**Amino acids and related metabolites in differentiated mouse podocytes carrying a control vector**

A conditionally immortalized mouse podocyte line was differentiated at 37°C without interferon-gamma. These cells carry an empty pLKO vector and serve as the control for a study of Tug1 and PGC-1α. Amino acids and small polar metabolites were measured by positive-mode HILIC LC-MS of whole-cell extracts.

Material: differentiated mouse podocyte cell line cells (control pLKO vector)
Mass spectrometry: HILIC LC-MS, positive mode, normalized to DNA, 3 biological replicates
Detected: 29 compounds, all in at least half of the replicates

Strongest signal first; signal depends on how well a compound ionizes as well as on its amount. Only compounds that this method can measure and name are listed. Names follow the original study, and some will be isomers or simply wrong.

Glutamic acid
Proline
Glutamine
Isoleucine
Leucine
Carnitine
Phenylalanine
Valine
Threonine
Tyrosine
Creatinine
Alanine
Methionine
Arginine
Hypotaurine
Tryptophan
Lysine
Sarcosine
Histidine
Creatine
Serine
4-Hydroxyproline
Asparagine
Aspartic acid
Pyroglutamic acid
Citrulline
Acetylcholine
Glycine
Ornithine

Glutamate, proline and glutamine lead the panel, followed by branched-chain amino acids and carnitine.